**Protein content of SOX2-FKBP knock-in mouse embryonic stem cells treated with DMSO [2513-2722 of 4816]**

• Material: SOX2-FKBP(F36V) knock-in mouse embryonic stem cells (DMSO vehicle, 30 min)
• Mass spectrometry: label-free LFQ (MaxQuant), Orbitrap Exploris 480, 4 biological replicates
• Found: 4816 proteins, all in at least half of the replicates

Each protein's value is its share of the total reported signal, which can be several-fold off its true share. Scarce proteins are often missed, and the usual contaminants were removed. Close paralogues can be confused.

Rank	Gene	Description	Abundance (ppm)	Detected in
2513	Lss	Lanosterol synthase	49	4/4
2514	Crtap	Cartilage-associated protein	49	4/4
2515	Rpp25	Ribonuclease P protein subunit p25	49	4/4
2516	Carhsp1	Calcium-regulated heat stable protein 1	49	4/4
2517	Fam3c	Protein FAM3C	49	4/4
2518	Fpgs	Folylpolyglutamate synthase, mitochondrial	49	4/4
2519	Znf330	Zinc finger protein 330	49	4/4
2520	Cdc16	Cell division cycle protein 16 homolog	49	4/4
2521	Psmg2	Proteasome assembly chaperone 2	49	4/4
2522	Rbm33	RNA-binding protein 33	49	4/4
2523	Cdc123	Translation initiation factor eIF2 assembly protein	49	4/4
2524	Pam16	Mitochondrial import inner membrane translocase subunit TIM16	49	4/4
2525	Crkl	Crk-like protein	49	4/4
2526	Ing5	Inhibitor of growth protein 5	48	3/4
2527	Nanog	Homeobox protein NANOG	48	4/4
2528	Sacm1l	Phosphatidylinositol-3-phosphatase SAC1	48	4/4
2529	Foxp4	Forkhead box protein P4	48	4/4
2530	Abcc4	ATP-binding cassette sub-family C member 4	48	4/4
2531	Ptpn2	Tyrosine-protein phosphatase non-receptor type 2	48	4/4
2532	Papola	Poly(A) polymerase alpha	48	4/4
2533	Pls3	Plastin-3	48	4/4
2534	Psmc3ip	Homologous-pairing protein 2 homolog	48	4/4
2535	Emc2	ER membrane protein complex subunit 2	48	4/4
2536	Apool	MICOS complex subunit Mic27	48	4/4
2537	Srsf4	Serine/arginine-rich splicing factor 4	48	4/4
2538	Mrps28	Small ribosomal subunit protein bS1m	48	4/4
2539	Phip	PH-interacting protein	48	4/4
2540	Flii	Protein flightless-1 homolog	48	4/4
2541	Ppil4	Peptidyl-prolyl cis-trans isomerase-like 4	48	4/4
2542	Rcn3	Reticulocalbin-3	48	4/4
2543	Dcaf1	DDB1- and CUL4-associated factor 1	48	4/4
2544	Glb1	Beta-galactosidase	48	4/4
2545	Gatd3	Glutamine amidotransferase-like class 1 domain-containing protein 3, mitochondrial	48	4/4
2546	Pttg1ip	Pituitary tumor-transforming gene 1 protein-interacting protein	48	3/4
2547	Anapc10	Anaphase-promoting complex subunit 10	48	4/4
2548	Stx8	Syntaxin-8	48	4/4
2549	Bcam	Basal cell adhesion molecule	47	4/4
2550	Dbr1	Lariat debranching enzyme	47	4/4
2551	Pogz	Pogo transposable element with ZNF domain	47	4/4
2552	Usp4	Ubiquitin carboxyl-terminal hydrolase 4	47	4/4
2553	Me1	NADP-dependent malic enzyme	47	4/4
2554	Tsfm	Elongation factor Ts, mitochondrial	47	4/4
2555	Sec63	Translocation protein SEC63 homolog	47	4/4
2556	Smyd3	Histone-lysine N-methyltransferase SMYD3	47	4/4
2557	Isg20l2	Interferon-stimulated 20 kDa exonuclease-like 2	47	4/4
2558	Pisd	Phosphatidylserine decarboxylase proenzyme, mitochondrial	47	4/4
2559	Zbtb44	Zinc finger and BTB domain-containing protein 44	47	4/4
2560	Rbbp5	Retinoblastoma-binding protein 5	47	4/4
2561	Gnpnat1	Glucosamine 6-phosphate N-acetyltransferase	47	4/4
2562	Wdr70	WD repeat-containing protein 70	47	4/4
2563	Utf1	Undifferentiated embryonic cell transcription factor 1	47	4/4
2564	Tsen15	tRNA-splicing endonuclease subunit Sen15	47	4/4
2565	Wtap	Pre-mRNA-splicing regulator WTAP	47	4/4
2566	Cfl2	Cofilin-2	47	4/4
2567	Ascc1	Activating signal cointegrator 1 complex subunit 1	47	4/4
2568	Nubp2	Cytosolic Fe-S cluster assembly factor NUBP2	47	3/4
2569	Aldh3a2	Aldehyde dehydrogenase family 3 member A2	47	4/4
2570	Hectd1	E3 ubiquitin-protein ligase HECTD1	47	4/4
2571	Hspb8	Heat shock protein beta-8	47	4/4
2572	Ubl7	Ubiquitin-like protein 7	47	4/4
2573	Tsen34	tRNA-splicing endonuclease subunit Sen34	47	4/4
2574	Znf568	Zinc finger protein 568	47	4/4
2575	Ccnt1	Cyclin-T1	47	4/4
2576	Slc7a6os	Probable RNA polymerase II nuclear localization protein SLC7A6OS	47	4/4
2577	Snx27	Sorting nexin-27	47	4/4
2578	Tiprl	TIP41-like protein	47	4/4
2579	Rps19bp1	Active regulator of SIRT1	47	4/4
2580	Mtx1	Metaxin-1	47	4/4
2581	RtcA	RNA 3'-terminal phosphate cyclase	47	3/4
2582	Tsg101	Tumor susceptibility gene 101 protein	47	4/4
2583	Dag1	Dystroglycan 1	47	4/4
2584	Tdrp	Testis development-related protein	46	4/4
2585	Wasf2	Actin-binding protein WASF2	46	4/4
2586	Chek1	Serine/threonine-protein kinase Chk1	46	4/4
2587	Rab4b	Ras-related protein Rab-4B	46	4/4
2588	Cox7a2	Cytochrome c oxidase subunit 7A2, mitochondrial	46	3/4
2589	Ifrd1	Interferon-related developmental regulator 1	46	4/4
2590	Alg2	Alpha-1,3/1,6-mannosyltransferase ALG2	46	3/4
2591	Ndufb4	NADH dehydrogenase [ubiquinone] 1 beta subcomplex subunit 4	46	4/4
2592	Tfe3	Transcription factor E3	46	4/4
2593	Eps8	Epidermal growth factor receptor kinase substrate 8	46	4/4
2594	Noc4l	Nucleolar complex protein 4 homolog	46	4/4
2595	Polr1d	DNA-directed RNA polymerases I and III subunit RPAC2	46	4/4
2596	Dsg2	Desmoglein-2	46	4/4
2597	Appl1	DCC-interacting protein 13-alpha	46	4/4
2598	Mrpl43	Large ribosomal subunit protein mL43	46	4/4
2599	Cdk5	Cyclin-dependent kinase 5	46	4/4
2600	Samhd1	Deoxynucleoside triphosphate triphosphohydrolase SAMHD1	46	4/4
2601	Rai14	Ankycorbin	46	4/4
2602	Preb	Guanine nucleotide-exchange factor SEC12	46	4/4
2603	Mak16	Protein MAK16 homolog	46	4/4
2604	Tmed1	Transmembrane emp24 domain-containing protein 1	46	4/4
2605	Mnat1	CDK-activating kinase assembly factor MAT1	46	4/4
2606	Ddx50	ATP-dependent RNA helicase DDX50	46	4/4
2607	Ciao2b	Cytosolic iron-sulfur assembly component 2B	46	3/4
2608	Adprs	ADP-ribosylhydrolase ARH3	46	4/4
2609	Mphosph6	M-phase phosphoprotein 6	46	4/4
2610	Zw10	Centromere/kinetochore protein zw10 homolog	46	4/4
2611	Ptpn1	Tyrosine-protein phosphatase non-receptor type 1	46	4/4
2612	Hax1	HCLS1-associated protein X-1	46	4/4
2613	Cfap20	Cilia- and flagella-associated protein 20	46	4/4
2614	Cnpy3	Protein canopy homolog 3	46	4/4
2615	Clasp2	CLIP-associating protein 2	46	4/4
2616	Gsk3b	Glycogen synthase kinase-3 beta	46	4/4
2617	Spcs3	Signal peptidase complex subunit 3	46	2/4
2618	Vps35l	VPS35 endosomal protein-sorting factor-like	46	4/4
2619	Nmral1	NmrA-like family domain-containing protein 1	45	4/4
2620	Abcd3	ATP-binding cassette sub-family D member 3	45	4/4
2621	Znf281	Zinc finger protein 281	45	4/4
2622	Gapvd1	GTPase-activating protein and VPS9 domain-containing protein 1	45	4/4
2623	Plekha7	Pleckstrin homology domain-containing family A member 7	45	4/4
2624	Aak1	AP2-associated protein kinase 1	45	4/4
2625	Epb41l1	Band 4.1-like protein 1	45	4/4
2626	Mga	MAX gene-associated protein	45	4/4
2627	Parn	Poly(A)-specific ribonuclease PARN	45	4/4
2628	Acbd3	Golgi resident protein GCP60	45	4/4
2629	Cpped1	Serine/threonine-protein phosphatase CPPED1	45	4/4
2630	Ddx52	Probable ATP-dependent RNA helicase DDX52	45	4/4
2631	Orc2	Origin recognition complex subunit 2	45	4/4
2632	Mapk14	Mitogen-activated protein kinase 14	45	4/4
2633	Rsrc2	Arginine/serine-rich coiled-coil protein 2	45	4/4
2634	Thg1l	Probable tRNA(His) guanylyltransferase	45	4/4
2635	Dido1	Death-inducer obliterator 1	45	4/4
2636	Oxa1l	Mitochondrial inner membrane protein OXA1L	45	4/4
2637	Emc10	ER membrane protein complex subunit 10	45	4/4
2638	Palm3	Paralemmin-3	45	4/4
2639	Txnip	Thioredoxin-interacting protein	45	4/4
2640	Elac2	Zinc phosphodiesterase ELAC protein 2	45	4/4
2641	Ube2o	(E3-independent) E2 ubiquitin-conjugating enzyme UBE2O	45	4/4
2642	Cd63	CD63 antigen	45	4/4
2643	Nptn	Neuroplastin	45	4/4
2644	P4ha1	Prolyl 4-hydroxylase subunit alpha-1	45	4/4
2645	Spout1	28S rRNA (uridine-N(3))-methyltransferase	45	4/4
2646	Hspg2	Basement membrane-specific heparan sulfate proteoglycan core protein	45	4/4
2647	Cc2d1b	Coiled-coil and C2 domain-containing protein 1B	45	4/4
2648	Dhtkd1	2-oxoadipate dehydrogenase complex component E1	44	4/4
2649	Fam114a2	Protein FAM114A2	44	4/4
2650	Agrn	Agrin	44	4/4
2651	Crabp1	Cellular retinoic acid-binding protein 1	44	4/4
2652	Pik3r4	Phosphoinositide 3-kinase regulatory subunit 4	44	4/4
2653	Pom121	Nuclear envelope pore membrane protein POM 121	44	4/4
2654	Pola2	DNA polymerase alpha subunit B	44	4/4
2655	Strn4	Striatin-4	44	4/4
2656	Oxct1	Succinyl-CoA:3-ketoacid coenzyme A transferase 1, mitochondrial	44	4/4
2657	Cdc26	Anaphase-promoting complex subunit CDC26	44	4/4
2658	Magt1	Dolichyl-diphosphooligosaccharide--protein glycosyltransferase subunit MAGT1	44	4/4
2659	Atr	Serine/threonine-protein kinase ATR	44	4/4
2660	Vps36	Vacuolar protein-sorting-associated protein 36	44	4/4
2661	Myo10	Unconventional myosin-X	44	4/4
2662	Yars2	Tyrosine--tRNA ligase, mitochondrial	44	4/4
2663	Mrpl22	Large ribosomal subunit protein uL22m	44	4/4
2664	Imp3	U3 small nucleolar ribonucleoprotein protein IMP3	44	4/4
2665	Coil	Coilin	44	4/4
2666	Plk1	Serine/threonine-protein kinase PLK1	44	4/4
2667	Pigs	GPI-anchor transamidase component PIGS	44	4/4
2668	Knop1	Lysine-rich nucleolar protein 1	44	4/4
2669	Naa16	N-alpha-acetyltransferase 16, NatA auxiliary subunit	44	4/4
2670	Nt5c2	Cytosolic purine 5'-nucleotidase	44	4/4
2671	Txlng	Gamma-taxilin	44	4/4
2672	Shc1	SHC-transforming protein 1	44	4/4
2673	Commd3	COMM domain-containing protein 3	44	4/4
2674	Vps53	Vacuolar protein sorting-associated protein 53 homolog	44	4/4
2675	Fdxr	NADPH:adrenodoxin oxidoreductase, mitochondrial	44	4/4
2676	Srgap2	SLIT-ROBO Rho GTPase-activating protein 2	44	4/4
2677	Ndufb8	NADH dehydrogenase [ubiquinone] 1 beta subcomplex subunit 8, mitochondrial	44	4/4
2678	Fnbp4	Formin-binding protein 4	44	4/4
2679	Nelfb	Negative elongation factor B	44	4/4
2680	Mff	Mitochondrial fission factor	44	4/4
2681	Mcam	Cell surface glycoprotein MUC18	44	4/4
2682	Osbpl1a	Oxysterol-binding protein-related protein 1	44	4/4
2683	Prdx5	Peroxiredoxin-5, mitochondrial	44	4/4
2684	Dpm1	Dolichol-phosphate mannosyltransferase subunit 1	44	4/4
2685	Ociad1	OCIA domain-containing protein 1	44	4/4
2686	Nubp1	Cytosolic Fe-S cluster assembly factor NUBP1	43	4/4
2687	Spryd4	SPRY domain-containing protein 4	43	4/4
2688	Tcea3	Transcription elongation factor A protein 3	43	4/4
2689	Vps72	Vacuolar protein sorting-associated protein 72 homolog	43	3/4
2690	Pygb	Glycogen phosphorylase, brain form	43	4/4
2691	Osbp	Oxysterol-binding protein 1	43	4/4
2692	Tfap2c	Transcription factor AP-2 gamma	43	4/4
2693	Gosr2	Golgi SNAP receptor complex member 2	43	4/4
2694	Ndufb10	NADH dehydrogenase [ubiquinone] 1 beta subcomplex subunit 10	43	4/4
2695	Trim33	E3 ubiquitin-protein ligase TRIM33	43	4/4
2696	Unc45a	Protein unc-45 homolog A	43	4/4
2697	Irf2bpl	Probable E3 ubiquitin-protein ligase IRF2BPL	43	4/4
2698	Exoc4	Exocyst complex component 4	43	4/4
2699	Helz	Probable helicase with zinc finger domain	43	4/4
2700	Tfip11	Tuftelin-interacting protein 11	43	4/4
2701	Htatsf1	17S U2 SnRNP complex component HTATSF1	43	4/4
2702	Hagh	Hydroxyacylglutathione hydrolase, mitochondrial	43	4/4
2703	Myo1e	Unconventional myosin-Ie	43	4/4
2704	Mrps5	Small ribosomal subunit protein uS5m	43	4/4
2705	Ciao1	Probable cytosolic iron-sulfur protein assembly protein CIAO1	43	4/4
2706	Fn3krp	Ketosamine-3-kinase	43	3/4
2707	Ncdn	Neurochondrin	43	4/4
2708	Itpr1	Inositol 1,4,5-trisphosphate-gated calcium channel ITPR1	43	4/4
2709	Gpaa1	GPI-anchor transamidase component GPAA1	43	4/4
2710	Mrpl13	Large ribosomal subunit protein uL13m	43	4/4
2711	Nfs1	Cysteine desulfurase	43	4/4
2712	Rprd1a	Regulation of nuclear pre-mRNA domain-containing protein 1A	43	4/4
2713	Tut1	Speckle targeted PIP5K1A-regulated poly(A) polymerase	43	4/4
2714	Ttf2	Transcription termination factor 2	43	4/4
2715	Clpx	ATP-dependent clpX-like chaperone, mitochondrial	43	4/4
2716	Ndufs4	NADH dehydrogenase [ubiquinone] iron-sulfur protein 4, mitochondrial	43	4/4
2717	Cast	Calpastatin	43	4/4
2718	Ap3m1	AP-3 complex subunit mu-1	43	4/4
2719	Med17	Mediator of RNA polymerase II transcription subunit 17	43	4/4
2720	Ctsz	Cathepsin Z	43	4/4
2721	Add3	Gamma-adducin	43	4/4
2722	Q80WR5	UPF0688 protein C1orf174 homolog	43	4/4